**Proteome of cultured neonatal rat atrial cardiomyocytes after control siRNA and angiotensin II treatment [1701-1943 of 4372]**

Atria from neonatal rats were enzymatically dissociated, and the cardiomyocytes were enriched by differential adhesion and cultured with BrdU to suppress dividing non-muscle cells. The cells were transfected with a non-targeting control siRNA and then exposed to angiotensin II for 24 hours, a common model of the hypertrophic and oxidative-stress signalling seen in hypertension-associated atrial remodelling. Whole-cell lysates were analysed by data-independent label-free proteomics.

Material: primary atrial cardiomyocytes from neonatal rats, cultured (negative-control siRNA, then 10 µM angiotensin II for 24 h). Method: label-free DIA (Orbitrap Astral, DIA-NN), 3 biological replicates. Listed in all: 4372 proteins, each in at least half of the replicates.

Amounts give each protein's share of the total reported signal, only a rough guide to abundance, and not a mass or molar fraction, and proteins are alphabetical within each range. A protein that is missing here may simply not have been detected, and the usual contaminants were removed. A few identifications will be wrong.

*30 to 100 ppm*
- Aars1
- Abcb8
- Abcg3l3
- Acbd3
- Adar
- Add3
- Adgrl2
- Adnp
- Adrm1
- Agl
- Akr1a1
- Alcam
- Anxa3
- Anxa4
- Ap1m1
- Apeh
- Bak1
- Blmh
- Bpnt2
- Btf3l5
- Camk2g
- Capn2
- Casz1
- Ccdc47
- Ccdc51
- Cdc42ep1
- Chd4
- Chmp4b
- Chpt1
- Ckmt1
- Clic4
- Col12a1
- Col5a1
- Copb2
- Copg1
- Coro1b
- Cpd
- Cpq
- Cpsf1
- Cpsf7
- Creg1
- Crip1
- Csnk1a1
- Ctsh
- Cul7
- Cyfip1
- Ddah2
- Ddb1
- Ddt
- Ddx46
- Ddx6
- Dek
- Dglucy
- Dhodh
- Dhrs7
- Dnaja1
- Dnajc13
- Dnm1l
- Dnm2
- Dst
- Dus3l
- Dync1li2
- Dynlrb1
- Echdc2
- Echdc3
- Ednra
- Eef1d
- Eef1e1
- Efhd2
- Efnb3
- Eif2b1
- Eif3c
- Eif3d
- Eif4e
- Emc1
- Emc2
- Enpp3
- Enpp5
- Erbin
- Erlec1
- Ero1a
- Esyt2
- Fads3
- Fahd2a
- Farsb
- Fastkd1
- Fdps
- Flnb
- Fmr1
- Foxred1
- Fstl1
- Fyco1
- Gabarapl2
- Galns
- Gars1
- Gatc
- Gk
- Gsr
- Gsta4
- Gstk1
- Gtf2i
- H1f10
- Hdhd5
- Hnrnph3
- Homer1
- Idi1
- Igfbp7
- Impa1
- Isyna1
- Itga1
- Itpa
- Kdm4b
- Kif5b
- Lsm2
- Lyrm2
- Lyrm7
- Man1a2
- Mb
- Mcfd2
- Me2
- Mecp2
- Med1
- Mfn1
- Mnda
- Mpp7
- Mrpl13
- Mrpl19
- Mrpl3
- Mrpl42
- Mrpl49
- Mrpl58
- Mrps17
- Mrps18a
- Mrps2
- Mrps33
- Mrps35
- Mtres1
- Mx1
- Mylk3
- Myo18b
- Naglu
- Nans
- Ncbp2as2
- Ndufaf2
- Ndufaf5
- Nherf2
- Nme1
- Nmt1
- Nomo1
- Nop2
- Nploc4
- Nr3c1
- Nt5dc2
- Nup133
- Nup54
- Otub1
- Pals2
- Parp1
- Pcm1
- Pcmt1
- Pdp1
- Pfkm
- Pgm1
- Phgdh
- Pml
- Polr1c
- Polr2d
- Polr2e
- Ppid
- Ppox
- Pptc7
- Pqbp1
- Preb
- Prkcd
- Prkra
- Prpf3
- Prpf31
- Prpf4
- Prrc2a
- Prxl2a
- Psmd6
- Ptbp2
- Ptcd3
- Ptpmt1
- Rab1A
- Rab21
- Rab4a
- Rab9a
- Rae1
- Rbm42
- Rbpms2
- Rer1
- Rhoc
- Rnf214
- Rps29
- Rrs1
- Sars2
- Scamp3
- Sdf4
- Sec23a
- Sec61gl2
- Septin6
- Septin8
- Sf1
- Sfxn1
- Sh3bgrl1
- Slc25a10
- Slc25a25
- Slc7a5
- Smc1a
- Smpd1
- Smyd1
- Sntb2
- Sppl2a
- Srpra
- Srsf9
- Stat3
- Strn
- Tars2
- Tax1bp1
- Tbrg4
- Tcof1
- Tfg
- Tial1
- Timm21
- Tmx3
- Tnpo1
- Tor1aip1
- Tsfm
- Tubb2a
- Ube2k
- Ube2l3
- Ufd1
- Ufl1
- Upf1
- Uqcc2
- Uso1
- Usp47
- Vasp
- Wasl
- Wdr77
- Yars1
- Zmat2